# Proteome of wild-type mouse foetal liver S3 erythroblasts at embryonic day 13.5 [1-465 of 1861]

Erythroblasts at the S3 stage were sorted from the livers of wild-type mouse foetuses at embryonic day 13.5, when the foetal liver is the main site of red blood cell production. In this staging scheme, S3 cells carry high levels of the transferrin receptor (CD71) and the erythroid marker Ter119. These cells served as littermate controls for foetuses lacking Nprl3, a component of the GATOR1 complex that restrains mTORC1 signalling. The Nprl3 gene lies beside the alpha-globin genes and contains most of their enhancers.

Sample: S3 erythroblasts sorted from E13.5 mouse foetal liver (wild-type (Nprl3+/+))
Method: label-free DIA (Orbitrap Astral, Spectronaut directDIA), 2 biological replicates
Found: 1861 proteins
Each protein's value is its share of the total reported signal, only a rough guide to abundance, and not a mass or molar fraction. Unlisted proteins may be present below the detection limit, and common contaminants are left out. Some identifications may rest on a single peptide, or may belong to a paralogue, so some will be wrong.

Histone H4 (H4c1): 8.6%; Hemoglobin subunit beta-1 (Hbb-b1): 6.6%; Hemoglobin subunit alpha (Hba): 3.9%; Hemoglobin subunit epsilon-Y2 (Hbb-y): 3.3%; Histone H2B type 1-F/J/L (H2bc7/H2bc14/H2bc3/…): 2.6%; Histone H1.3 (H1-3): 2.6%; Histone H2AX (H2ax): 2.4%; Histone H3.3C (H3-5/H3-3a): 2.3%; Hemoglobin subunit zeta (Hbz): 2.1%; Actin, cytoplasmic 1 (Actb): 1.5%; Heat shock cognate 71 kDa protein (Hspa8): 1.1%; Hemoglobin subunit beta-H1 (Hbb-bh1): 1%; Elongation factor 1-alpha 1 (Eef1a1): 0.97%; Histone H1.5 (H1-5): 0.94%; Histone H1.2 (H1-2): 0.93%; Histone H1.4 (H1-4): 0.77%; ATP synthase F(1) complex subunit alpha, mitochondrial (Atp5f1a): 0.74%; Ubiquitin-ribosomal protein eS31 fusion protein (Rps27a): 0.7%; Elongation factor 2 (Eef2): 0.65%; Carbonic anhydrase 2 (Ca2): 0.62%; Heat shock protein HSP 90-beta (Hsp90ab1): 0.59%; Histone H3.1 (H3c1/H3c2): 0.58%; Nucleolin (Ncl): 0.54%; Tubulin alpha-1B chain (Tuba1b): 0.51%; Transferrin receptor protein 1 (Tfrc): 0.5%; Small ribosomal subunit protein uS3 (Rps3): 0.49%.
Glyceraldehyde-3-phosphate dehydrogenase (Gapdh): 0.48%; U1 small nuclear ribonucleoprotein 70 kDa (Snrnp70): 0.47%; Proliferation marker protein Ki-67 (Mki67): 0.45%; ATP synthase F(1) complex catalytic subunit beta, mitochondrial (Atp5f1b): 0.44%; Heterogeneous nuclear ribonucleoproteins A2/B1 (Hnrnpa2b1): 0.43%; Histone H2A type 1-B (H2ac4/H2ac6/H2ac7/…): 0.43%; Band 3 anion transport protein (Slc4a1): 0.42%; Heterogeneous nuclear ribonucleoprotein M (Hnrnpm): 0.4%; Small ribosomal subunit protein eS4 (Rps4x): 0.38%; Peroxiredoxin-2 (Prdx2): 0.38%; Histone H1.1 (H1-1): 0.37%; 60 kDa heat shock protein, mitochondrial (Hspd1): 0.35%; Small ribosomal subunit protein RACK1 (Rack1): 0.31%; ADP/ATP translocase 2 (Slc25a5): 0.29%; Endoplasmic reticulum chaperone BiP (Hspa5): 0.28%; Tubulin beta-4B chain (Tubb4b): 0.28%; Small ribosomal subunit protein eS1 (Rps3a): 0.28%; Small ribosomal subunit protein eS19 (Rps19): 0.28%; Oxygen-dependent coproporphyrinogen-III oxidase, mitochondrial (Cpox): 0.26%; Porphobilinogen deaminase (Hmbs): 0.26%; Small ribosomal subunit protein uS13 (Rps18): 0.25%; Eukaryotic initiation factor 4A-I (Eif4a1): 0.25%; Pyruvate kinase PKLR (Pklr): 0.24%; DNA topoisomerase 2-alpha (Top2a): 0.24%; Q6Polyadenylate-binding protein (Pabpc4): 0.24%; Inter-alpha-trypsin inhibitor heavy chain H2 (Itih2): 0.24%.
Heat shock protein HSP 90-alpha (Hsp90aa1): 0.23%; Small ribosomal subunit protein uS9 (Rps16): 0.23%; Large ribosomal subunit protein eL30 (Rpl30): 0.23%; Spectrin alpha chain, erythrocytic 1 (Spta1): 0.23%; Spectrin beta chain, erythrocytic (Sptb): 0.22%; Peptidyl-prolyl cis-trans isomerase A (Ppia): 0.22%; Large ribosomal subunit protein uL14 (Rpl23): 0.22%; Large ribosomal subunit protein uL10 (Rplp0): 0.21%; Junction plakoglobin (Jup): 0.21%; Large ribosomal subunit protein uL4 (Rpl4): 0.2%; Small ribosomal subunit protein eS8 (Rps8): 0.19%; 14-3-3 protein gamma (Ywhag): 0.19%; Heterogeneous nuclear ribonucleoprotein K (Hnrnpk): 0.19%; Large ribosomal subunit protein eL6 (Rpl6): 0.19%; Cofilin-1 (Cfl1): 0.19%; Large ribosomal subunit protein uL30 (Rpl7): 0.18%; Small ribosomal subunit protein uS11 (Rps14): 0.18%; Heterogeneous nuclear ribonucleoprotein U (Hnrnpu): 0.18%; Small ribosomal subunit protein eS25 (Rps25): 0.18%; Large ribosomal subunit protein eL8 (Rpl7a): 0.18%; Small ribosomal subunit protein uS7 (Rps5): 0.18%; SERPINE1 mRNA-binding protein 1 (Serbp1): 0.18%; Ankyrin-1 (Ank1): 0.18%; Prohibitin-2 (Phb2): 0.18%; Prelamin-A/C (Lmna): 0.17%; Protocadherin alpha-10 (Pcdha10): 0.17%, seen in 1 of 2.
Small ribosomal subunit protein uS4 (Rps9): 0.17%; Transitional endoplasmic reticulum ATPase (Vcp): 0.17%; Uroporphyrinogen decarboxylase (Urod): 0.17%; Alpha-enolase (Eno1): 0.17%; Small ribosomal subunit protein eS6 (Rps6): 0.16%; Large ribosomal subunit protein uL3 (Rpl3): 0.16%; Stress-70 protein, mitochondrial (Hspa9): 0.16%; Small ribosomal subunit protein uS5 (Rps2): 0.16%; Flavin reductase (NADPH) (Blvrb): 0.16%; Alpha-2-HS-glycoprotein (Ahsg): 0.15%, seen in 1 of 2; Small ribosomal subunit protein uS15 (Rps13): 0.15%; Elongation factor 1-delta (Eef1d): 0.15%; Large ribosomal subunit protein P2 (Rplp2): 0.15%; Malate dehydrogenase, mitochondrial (Mdh2): 0.15%; RNA polymerase II-associated protein 1 (Rpap1): 0.15%; Clathrin heavy chain 1 (Cltc): 0.15%; Large ribosomal subunit protein uL11 (Rpl12): 0.15%; Large ribosomal subunit protein uL24 (Rpl26): 0.15%; T-complex protein 1 subunit delta (Cct4): 0.14%; Large ribosomal subunit protein uL5 (Rpl11): 0.14%; Probable ATP-dependent RNA helicase DDX5 (Ddx5): 0.14%; T-complex protein 1 subunit theta (Cct8): 0.14%; Poly(rC)-binding protein 1 (Pcbp1): 0.14%; GTP-binding nuclear protein Ran (Ran): 0.14%; Heterogeneous nuclear ribonucleoproteins C1/C2 (Hnrnpc): 0.13%; Talin-1 (Tln1): 0.13%.
Large ribosomal subunit protein uL13 (Rpl13a): 0.13%; Small ribosomal subunit protein uS17 (Rps11): 0.12%; Ferritin heavy chain (Fth1): 0.12%; Lamin-B1 (Lmnb1): 0.12%; Large ribosomal subunit protein eL34 (Rpl34): 0.12%; Hemogen (Hemgn): 0.12%; Elongation factor 1-gamma (Eef1g): 0.12%; Polyadenylate-binding protein 1 (Pabpc1): 0.12%; Nucleoside diphosphate kinase 3 (Nme3): 0.12%, seen in 1 of 2; Nucleophosmin (Npm1): 0.12%; Heterogeneous nuclear ribonucleoprotein A3 (Hnrnpa3): 0.12%; Solute carrier family 25 member 3 (Slc25a3): 0.12%; Eukaryotic translation initiation factor 5A-1 (Eif5a): 0.12%; Large ribosomal subunit protein uL15 (Rpl27a): 0.11%; Ubiquitin-like modifier-activating enzyme 1 (Uba1): 0.11%; Peroxiredoxin-1 (Prdx1): 0.11%; Large ribosomal subunit protein eL13 (Rpl13): 0.11%; Large ribosomal subunit protein uL6 (Rpl9): 0.11%; Transketolase (Tkt): 0.11%; Proliferation-associated protein 2G4 (Pa2g4): 0.11%; 10 kDa heat shock protein, mitochondrial (Hspe1): 0.11%; Small ribosomal subunit protein uS8 (Rps15a): 0.11%; Probable ATP-dependent RNA helicase DDX17 (Ddx17): 0.11%; Splicing factor, proline- and glutamine-rich (Sfpq): 0.1%; Large ribosomal subunit protein eL31 (Rpl31): 0.1%; Triosephosphate isomerase (Tpi1): 0.1%.
L-lactate dehydrogenase A chain (Ldha): 0.1%; Delta-aminolevulinic acid dehydratase (Alad): 0.1%; Citrate synthase, mitochondrial (Cs): 0.1%; Large ribosomal subunit protein eL24 (Rpl24): 0.1%; Ferritin light chain 1 (Ftl1): 0.1%; Large ribosomal subunit protein uL18 (Rpl5): 0.1%; Large ribosomal subunit protein uL2 (Rpl8): 0.1%; Pyridoxine-5'-phosphate oxidase (Pnpo): 0.099%; Myosin-9 (Myh9): 0.099%; Large ribosomal subunit protein uL22 (Rpl17): 0.099%; Eukaryotic translation initiation factor 3 subunit A (Eif3a): 0.098%; Small ribosomal subunit protein eS12 (Rps12): 0.098%; Calnexin (Canx): 0.097%; Eukaryotic translation initiation factor 2 subunit 2 (Eif2s2): 0.096%; DNA replication licensing factor MCM4 (Mcm4): 0.095%; Fructose-bisphosphate aldolase A (Aldoa): 0.095%; Complement C3 (C3): 0.095%; Nucleolar RNA helicase 2 (Ddx21): 0.095%; Delta(14)-sterol reductase LBR (Lbr): 0.095%; Poly(rC)-binding protein 2 (Pcbp2): 0.094%; Pyruvate kinase PKM (Pkm): 0.093%; Antithrombin-III (Serpinc1): 0.092%; Small ribosomal subunit protein eS7 (Rps7): 0.091%; Ferrochelatase, mitochondrial (Fech): 0.091%; DNA replication licensing factor MCM6 (Mcm6): 0.091%; T-complex protein 1 subunit gamma (Cct3): 0.09%.
Tubulin beta-5 chain (Tubb5): 0.088%; Large ribosomal subunit protein eL14 (Rpl14): 0.088%; Large ribosomal subunit protein eL28 (Rpl28): 0.088%; RNA binding motif protein, X-linked-like-1 (Rbmxl1): 0.088%; Large ribosomal subunit protein eL33 (Rpl35a): 0.088%; Serine hydroxymethyltransferase, mitochondrial (Shmt2): 0.087%; DNA replication licensing factor MCM5 (Mcm5): 0.087%; Large ribosomal subunit protein eL32 (Rpl32): 0.086%; Proteasome subunit alpha type-7 (Psma7): 0.084%; T-complex protein 1 subunit beta (Cct2): 0.084%; Large ribosomal subunit protein eL27 (Rpl27): 0.084%; Eukaryotic translation initiation factor 2 subunit 1 (Eif2s1): 0.084%; RNA-binding protein Raly (Raly): 0.083%; DNA replication licensing factor MCM3 (Mcm3): 0.083%; Large ribosomal subunit protein eL18 (Rpl18): 0.08%; Small ribosomal subunit protein eS27-like (Rps27l): 0.08%; Proliferating cell nuclear antigen (Pcna): 0.08%; Ribonucleoside-diphosphate reductase large subunit (Rrm1): 0.078%; Valine--tRNA ligase (Vars1): 0.078%; Small ribosomal subunit protein uS2 (Rpsa): 0.078%; ATP-dependent RNA helicase DDX3X (Ddx3x): 0.076%; Large ribosomal subunit protein eL19 (Rpl19): 0.074%; Myb-binding protein 1A (Mybbp1a): 0.073%; Endoplasmin (Hsp90b1): 0.073%; Prohibitin 1 (Phb1): 0.073%; Cytochrome b-c1 complex subunit 2, mitochondrial (Uqcrc2): 0.072%.
Calmodulin-1 (Calm1/Calm2/Calm3): 0.072%, seen in 1 of 2; Protein disulfide-isomerase A3 (Pdia3): 0.072%; Heterogeneous nuclear ribonucleoprotein F (Hnrnpf): 0.072%; T-complex protein 1 subunit eta (Cct7): 0.071%; Protein DEK (Dek): 0.07%; Catalase (Cat): 0.07%; DNA topoisomerase 1 (Top1): 0.07%; Profilin-1 (Pfn1): 0.07%; Eukaryotic translation initiation factor 4H (Eif4h): 0.069%; Non-POU domain-containing octamer-binding protein (Nono): 0.069%; Glutathione peroxidase 1 (Gpx1): 0.069%; Heterogeneous nuclear ribonucleoprotein A1 (Hnrnpa1): 0.069%; Lamina-associated polypeptide 2, isoforms beta/delta/epsilon/gamma (Tmpo): 0.068%; Bifunctional glutamate/proline--tRNA ligase (Eprs1): 0.068%; Apolipoprotein A-I (Apoa1): 0.068%; Nascent polypeptide-associated complex subunit alpha, muscle-specific form (Naca): 0.068%; Eukaryotic translation initiation factor 2 subunit 3, X-linked (Eif2s3x): 0.068%; Stress-induced-phosphoprotein 1 (Stip1): 0.067%; Peroxiredoxin-6 (Prdx6): 0.067%; C-1-tetrahydrofolate synthase, cytoplasmic (Mthfd1): 0.067%; Large ribosomal subunit protein uL16 (Rpl10): 0.064%; DNA (cytosine-5)-methyltransferase 1 (Dnmt1): 0.064%; Large ribosomal subunit protein uL29 (Rpl35): 0.063%; Large ribosomal subunit protein eL42 (Rpl36a): 0.063%; T-complex protein 1 subunit epsilon (Cct5): 0.063%; T-complex protein 1 subunit alpha (Tcp1): 0.063%.
Heat shock 70 kDa protein 4 (Hspa4): 0.062%; Bifunctional phosphoribosylaminoimidazole carboxylase/phosphoribosylaminoimidazole succinocarboxamide synthetase (Paics): 0.062%; Phosphoglycerate kinase 1 (Pgk1): 0.062%; Heterogeneous nuclear ribonucleoprotein L (Hnrnpl): 0.061%; Polypyrimidine tract-binding protein 1 (Ptbp1): 0.061%; Aconitate hydratase, mitochondrial (Aco2): 0.061%; Small ribosomal subunit protein eS28 (Rps28): 0.061%; Large ribosomal subunit protein uL1 (Rpl10a): 0.061%; Aspartate--tRNA ligase, cytoplasmic (Dars1): 0.06%; FACT complex subunit SPT16 (Supt16h): 0.06%; Murinoglobulin-1 (Mug1): 0.06%; Eukaryotic translation initiation factor 4B (Eif4b): 0.059%; Peptidyl-prolyl cis-trans isomerase FKBP4 (Fkbp4): 0.059%; SWI/SNF-related matrix-associated actin-dependent regulator of chromatin subfamily A member 5 (Smarca5): 0.058%; Heme-binding protein 1 (Hebp1): 0.058%; Exportin-7 (Xpo7): 0.058%; Large ribosomal subunit protein eL22 (Rpl22): 0.058%; Eukaryotic translation initiation factor 3 subunit L (Eif3l): 0.058%; Large ribosomal subunit protein eL38 (Rpl38): 0.057%; Caprin-1 (Caprin1): 0.057%; Eukaryotic translation initiation factor 4 gamma 1 (Eif4g1): 0.057%; Structural maintenance of chromosomes protein 2 (Smc2): 0.057%; ATP-dependent RNA helicase DDX39A (Ddx39a): 0.056%; Monofunctional C1-tetrahydrofolate synthase, mitochondrial (Mthfd1l): 0.056%; MICOS complex subunit Mic60 (Immt): 0.056%; Elongation factor 1-beta (Eef1b): 0.055%.
Large ribosomal subunit protein eL20 (Rpl18a): 0.055%; ELAV-like protein 1 (Elavl1): 0.054%; Isoleucine--tRNA ligase, cytoplasmic (Iars1): 0.054%; Acidic leucine-rich nuclear phosphoprotein 32 family member A (Anp32a): 0.054%; ATP-dependent RNA helicase A (Dhx9): 0.053%; Ran GTPase-activating protein 1 (Rangap1): 0.053%; Calreticulin (Calr): 0.053%; 55 kDa erythrocyte membrane protein (Mpp1): 0.053%; Trifunctional enzyme subunit alpha, mitochondrial (Hadha): 0.053%; Eukaryotic translation initiation factor 3 subunit E (Eif3e): 0.052%; Protein 4.2 (Epb42): 0.052%; DNA replication licensing factor MCM7 (Mcm7): 0.052%; Large ribosomal subunit protein eL29 (Rpl29): 0.052%; Fatty acid-binding protein 5 (Fabp5): 0.052%; Asparagine synthetase [glutamine-hydrolyzing] (Asns): 0.052%; Acidic leucine-rich nuclear phosphoprotein 32 family member B (Anp32b): 0.051%; Transmembrane and coiled-coil domains protein 2 (Tmcc2): 0.051%; Eukaryotic translation initiation factor 3 subunit C (Eif3c): 0.051%; Gelsolin (Gsn): 0.051%; Proteasome subunit alpha type-5 (Psma5): 0.051%; Serine/arginine-rich splicing factor 3 (Srsf3): 0.051%; Thioredoxin (Txn): 0.05%; Stathmin (Stmn1): 0.05%; Small ribosomal subunit protein uS10 (Rps20): 0.05%; Structural maintenance of chromosomes protein 4 (Smc4): 0.049%; Ubiquitin carboxyl-terminal hydrolase 14 (Usp14): 0.049%.
Vinculin (Vcl): 0.049%; Ubiquitin/ISG15-conjugating enzyme E2 L6 (Ube2l6): 0.049%; Large ribosomal subunit protein eL15 (Rpl15): 0.048%; 5-aminolevulinate synthase, erythroid-specific, mitochondrial (Alas2): 0.048%; Y-box-binding protein 3 (Ybx3): 0.048%; DNA ligase 1 (Lig1): 0.048%; Histidine--tRNA ligase, cytoplasmic (Hars1): 0.047%; NADH-ubiquinone oxidoreductase 75 kDa subunit, mitochondrial (Ndufs1): 0.047%; Phosphatidylinositol-binding clathrin assembly protein (Picalm): 0.047%; DNA replication licensing factor MCM2 (Mcm2): 0.047%; Basigin (Bsg): 0.047%; Nucleolar and coiled-body phosphoprotein 1 (Nolc1): 0.047%; Heterogeneous nuclear ribonucleoprotein A/B (Hnrnpab): 0.046%; Small ribosomal subunit protein uS19 (Rps15): 0.046%; ATP-binding cassette sub-family B member 10, mitochondrial (Abcb10): 0.046%; Nucleosome assembly protein 1-like 1 (Nap1l1): 0.045%; Aspartate aminotransferase, mitochondrial (Got2): 0.045%; Small ribosomal subunit protein uS12 (Rps23): 0.045%; Alanine--tRNA ligase, cytoplasmic (Aars1): 0.045%; TAR DNA-binding protein 43 (Tardbp): 0.045%; ATP synthase peripheral stalk subunit OSCP, mitochondrial (Atp5po): 0.045%; Acylamino-acid-releasing enzyme (Apeh): 0.045%; T-complex protein 1 subunit zeta (Cct6a): 0.045%; GMP reductase 1 (Gmpr): 0.045%; Transaldolase (Taldo1): 0.045%; Eukaryotic translation initiation factor 3 subunit G (Eif3g): 0.044%.
Beta-adducin (Add2): 0.044%; Importin subunit beta-1 (Kpnb1): 0.044%; SAP domain-containing ribonucleoprotein (Sarnp): 0.044%; Alpha-actinin-4 (Actn4): 0.044%; Mitoferrin-1 (Slc25a37): 0.044%; Heterogeneous nuclear ribonucleoprotein U-like protein 2 (Hnrnpul2): 0.043%; (E3-independent) E2 ubiquitin-conjugating enzyme UBE2O (Ube2o): 0.043%; Importin-5 (Ipo5): 0.043%; Histone H2A.Z (H2az1/H2az2): 0.043%; E3 ubiquitin-protein ligase UHRF1 (Uhrf1): 0.042%; Metallothionein-2 (Mt2): 0.042%; Metallothionein-1 (Mt1): 0.042%; Nuclear migration protein nudC (Nudc): 0.042%; ADP-ribosylation factor 5 (Arf5): 0.042%; 26S proteasome non-ATPase regulatory subunit 3 (Psmd3): 0.042%; Splicing factor 3B subunit 3 (Sf3b3): 0.041%; Ras-related protein Rab-5C (Rab5c): 0.041%; Nucleoprotein TPR (Tpr): 0.04%; Heat shock protein 75 kDa, mitochondrial (Trap1): 0.04%; Cytochrome c oxidase subunit 4 isoform 1, mitochondrial (Cox4i1): 0.04%; Far upstream element-binding protein 2 (Khsrp): 0.04%; Bifunctional purine biosynthesis protein ATIC (Atic): 0.04%; Small ribosomal subunit protein uS14 (Rps29): 0.039%; Large ribosomal subunit protein uL23 (Rpl23a): 0.039%; Large ribosomal subunit protein eL36 (Rpl36): 0.039%; Eukaryotic translation initiation factor 5 (Eif5): 0.039%.
Heterogeneous nuclear ribonucleoprotein D0 (Hnrnpd): 0.039%; Serine/arginine-rich splicing factor 2 (Srsf2): 0.039%; RNA-binding protein 3 (Rbm3): 0.039%; Protein RCC2 (Rcc2): 0.038%; Proteasome subunit alpha type-1 (Psma1): 0.038%; Eukaryotic translation initiation factor 3 subunit D (Eif3d): 0.038%; DNA damage-binding protein 1 (Ddb1): 0.038%; ATP synthase F(1) complex subunit gamma, mitochondrial (Atp5f1c): 0.037%; Electron transfer flavoprotein subunit alpha, mitochondrial (Etfa): 0.037%; Serotransferrin (Tf): 0.037%; Annexin A5 (Anxa5): 0.037%; Hepatoma-derived growth factor (Hdgf): 0.037%; NADH-cytochrome b5 reductase 3 (Cyb5r3): 0.036%; RuvB-like 2 (Ruvbl2): 0.036%; 26S proteasome regulatory subunit 10B (Psmc6): 0.036%; Eukaryotic translation initiation factor 3 subunit B (Eif3b): 0.036%; Serine/arginine-rich splicing factor 1 (Srsf1): 0.036%; 2-oxoglutarate dehydrogenase complex component E1 (Ogdh): 0.036%; Alpha-2-macroglobulin-P (A2m): 0.036%; Flap endonuclease 1 (Fen1): 0.036%; Non-selective voltage-gated ion channel VDAC2 (Vdac2): 0.036%; 14-3-3 protein epsilon (Ywhae): 0.036%; Eukaryotic translation initiation factor 3 subunit J-A (Eif3j1): 0.035%; ATP-binding cassette sub-family E member 1 (Abce1): 0.035%; Presequence protease, mitochondrial (Pitrm1): 0.035%; Cytochrome b-c1 complex subunit 1, mitochondrial (Uqcrc1): 0.035%.
Nucleolar protein 56 (Nop56): 0.035%; Stomatin (Stom): 0.035%; 26S proteasome non-ATPase regulatory subunit 11 (Psmd11): 0.034%; Glycine--tRNA ligase (Gars1): 0.034%; Activator of 90 kDa heat shock protein ATPase homolog 1 (Ahsa1): 0.034%; Staphylococcal nuclease domain-containing protein 1 (Snd1): 0.034%; ATP synthase peripheral stalk subunit b, mitochondrial (Atp5pb): 0.034%; Leucine--tRNA ligase, cytoplasmic (Lars1): 0.034%; ATP-dependent RNA helicase DHX15 (Dhx15): 0.034%; Leucine-rich PPR motif-containing protein, mitochondrial (Lrpprc): 0.034%; Peptidyl-prolyl cis-trans isomerase D (Ppid): 0.034%; Sarcoplasmic/endoplasmic reticulum calcium ATPase 2 (Atp2a2): 0.034%; Elongation factor Tu, mitochondrial (Tufm): 0.034%; Pre-mRNA-processing-splicing factor 8 (Prpf8): 0.034%; Fermitin family homolog 3 (Fermt3): 0.033%; Lysine--tRNA ligase (Kars1): 0.033%; Small nuclear ribonucleoprotein-associated protein B (Snrpb/Snrpn): 0.033%; Glutathione S-transferase 3, mitochondrial (Mgst3): 0.033%; Eukaryotic initiation factor 4A-III (Eif4a3): 0.033%; Protoporphyrinogen oxidase (Ppox): 0.033%; Transmembrane protein 14C (Tmem14c): 0.033%; Methionine--tRNA ligase, cytoplasmic (Mars1): 0.033%; Inosine-5'-monophosphate dehydrogenase 2 (Impdh2): 0.032%; Nuclear mitotic apparatus protein 1 (Numa1): 0.032%; Calcyclin-binding protein (Cacybp): 0.032%; Non-selective voltage-gated ion channel VDAC1 (Vdac1): 0.032%.
Pre-mRNA-processing factor 19 (Prpf19): 0.032%; Hsp90 co-chaperone Cdc37 (Cdc37): 0.032%; Arginine--tRNA ligase, cytoplasmic (Rars1): 0.032%; Nucleoside diphosphate kinase A (Nme1): 0.032%; Ubiquitin-conjugating enzyme E2 N (Ube2n): 0.032%; U1 small nuclear ribonucleoprotein A (Snrpa): 0.032%; Y-box-binding protein 1 (Ybx1): 0.032%; Nucleolar transcription factor 1 (Ubtf): 0.031%; Protein 4.1 (Epb41): 0.031%; E3 SUMO-protein ligase RanBP2 (Ranbp2): 0.031%; Trifunctional enzyme subunit beta, mitochondrial (Hadhb): 0.031%; Annexin A2 (Anxa2): 0.031%; Small nuclear ribonucleoprotein Sm D3 (Snrpd3): 0.031%; Thioredoxin-like protein 1 (Txnl1): 0.03%; Eukaryotic translation initiation factor 3 subunit H (Eif3h): 0.03%; Phenylalanine--tRNA ligase beta subunit (Farsb): 0.03%; Ran-specific GTPase-activating protein (Ranbp1): 0.03%; Trifunctional purine biosynthetic protein adenosine-3 (Gart): 0.03%; Succinate dehydrogenase [ubiquinone] flavoprotein subunit, mitochondrial (Sdha): 0.03%; AP-2 complex subunit alpha-1 (Ap2a1): 0.03%; Dolichyl-diphosphooligosaccharide--protein glycosyltransferase subunit 1 (Rpn1): 0.03%; Myosin-10 (Myh10): 0.03%; N-acetylaspartylglutamate synthase A (Rimkla): 0.03%, seen in 1 of 2; Tropomyosin alpha-3 chain (Tpm3): 0.03%; ATP-binding cassette sub-family F member 1 (Abcf1): 0.03%; Ras-related protein Rab-7a (Rab7a): 0.03%.
Proteasome activator complex subunit 3 (Psme3): 0.029%; ATP synthase F(0) complex subunit f, mitochondrial (Atp5mf): 0.029%; Complement C4-B (C4b): 0.029%; Thioredoxin-dependent peroxide reductase, mitochondrial (Prdx3): 0.029%; Structural maintenance of chromosomes protein 3 (Smc3): 0.029%; Blood group Rh(D) polypeptide (Rhd): 0.029%; 26S proteasome regulatory subunit 7 (Psmc2): 0.029%; Microtubule cross-linking factor 3 (Mtcl3): 0.029%, seen in 1 of 2; AP-1 complex subunit beta-1 (Ap1b1): 0.029%; Alpha-adducin (Add1): 0.029%; Sodium/potassium-transporting ATPase subunit alpha-1 (Atp1a1): 0.029%; 4-trimethylaminobutyraldehyde dehydrogenase (Aldh9a1): 0.029%; Histone-binding protein RBBP4 (Rbbp4): 0.028%; MICOS complex subunit Mic19 (Chchd3): 0.028%; Protein CDV3 (Cdv3): 0.028%; Asparagine--tRNA ligase, cytoplasmic (Nars1): 0.028%; Polypyrimidine tract-binding protein 2 (Ptbp2): 0.028%; Plakophilin-1 (Pkp1): 0.028%; Cullin-associated NEDD8-dissociated protein 1 (Cand1): 0.028%; Prostaglandin E synthase 3 (Ptges3): 0.028%; Rab GDP dissociation inhibitor beta (Gdi2): 0.028%; 26S proteasome non-ATPase regulatory subunit 2 (Psmd2): 0.028%; Ras GTPase-activating protein-binding protein 1 (G3bp1): 0.028%; ATP-binding cassette sub-family F member 2 (Abcf2): 0.028%; Heterogeneous nuclear ribonucleoprotein Q (Syncrip): 0.028%; 14-3-3 protein zeta/delta (Ywhaz): 0.028%.
Rho GDP-dissociation inhibitor 1 (Arhgdia): 0.028%; Delta-1-pyrroline-5-carboxylate synthase (Aldh18a1): 0.028%; Adenosylhomocysteinase (Ahcy): 0.028%; Leucine-rich repeat-containing protein 59 (Lrrc59): 0.028%; D-3-phosphoglycerate dehydrogenase (Phgdh): 0.028%; Dihydrolipoyllysine-residue succinyltransferase component of 2-oxoglutarate dehydrogenase complex, mitochondrial (Dlst): 0.027%; Cytochrome c oxidase subunit 6C (Cox6c): 0.027%; Amino acid transporter heavy chain SLC3A2 (Slc3a2): 0.027%; Tyrosine--tRNA ligase, cytoplasmic (Yars1): 0.027%; Radixin (Rdx): 0.027%; Ras-related protein Rab-1A (Rab1a): 0.027%; Eukaryotic translation initiation factor 2A (Eif2a): 0.026%; Cytochrome c oxidase subunit 6B1 (Cox6b1): 0.026%; RNA-binding protein EWS (Ewsr1): 0.026%; 26S proteasome non-ATPase regulatory subunit 13 (Psmd13): 0.026%; Eukaryotic translation initiation factor 5B (Eif5b): 0.026%; 26S proteasome regulatory subunit 8 (Psmc5): 0.026%; Nucleolar protein 58 (Nop58): 0.026%; Ras-related protein Rab-11B (Rab11b/Rab11a): 0.026%; CCHC-type zinc finger nucleic acid binding protein (Cnbp): 0.026%; AP-2 complex subunit mu (Ap2m1): 0.026%; Splicing factor 3A subunit 1 (Sf3a1): 0.025%; Methionine aminopeptidase 2 (Metap2): 0.025%; eIF5-mimic protein 2 (Bzw1): 0.025%; Nuclear autoantigenic sperm protein (Nasp): 0.025%; Heat shock protein 105 kDa (Hsph1): 0.025%.
Pyruvate carboxylase, mitochondrial (Pc): 0.025%; Large ribosomal subunit protein eL37 (Rpl37): 0.025%; Dematin (Dmtn): 0.025%; Multifunctional protein CAD (Cad): 0.025%; Eukaryotic translation initiation factor 3 subunit I (Eif3i): 0.025%; Cytochrome b-c1 complex subunit Rieske, mitochondrial (Uqcrfs1): 0.025%; La-related protein 1 (Larp1): 0.025%; ATP synthase peripheral stalk subunit d, mitochondrial (Atp5pd): 0.025%; Ras-related C3 botulinum toxin substrate 2 (Rac2): 0.025%; FACT complex subunit SSRP1 (Ssrp1): 0.025%; Sideroflexin-1 (Sfxn1): 0.025%; Eukaryotic translation initiation factor 4 gamma 2 (Eif4g2): 0.025%; Splicing factor 3B subunit 1 (Sf3b1): 0.025%; Moesin (Msn): 0.025%; PC4 and SFRS1-interacting protein (Psip1): 0.025%; Proteasome subunit alpha type-6 (Psma6): 0.024%; Transcription intermediary factor 1-beta (Trim28): 0.024%; Obg-like ATPase 1 (Ola1): 0.024%; Protein disulfide-isomerase (P4hb): 0.024%; Superoxide dismutase [Cu-Zn] (Sod1): 0.024%; 14-3-3 protein eta (Ywhah): 0.024%; RuvB-like 1 (Ruvbl1): 0.024%; Far upstream element-binding protein 1 (Fubp1): 0.024%.

Histones and haemoglobin chains lead the list, as expected for nucleated, haemoglobinising erythroblasts. Embryonic globins (epsilon-Y2, zeta, beta-H1) are also abundant, with epsilon-Y2 close to the adult alpha chain, which fits mid-gestation, when primitive erythrocytes still circulate alongside definitive cells. Other red cell proteins such as band 3 (Slc4a1), the transferrin receptor, carbonic anhydrase 2 and peroxiredoxin-2 also rank highly, and Ki-67 sits high, in line with actively dividing cells.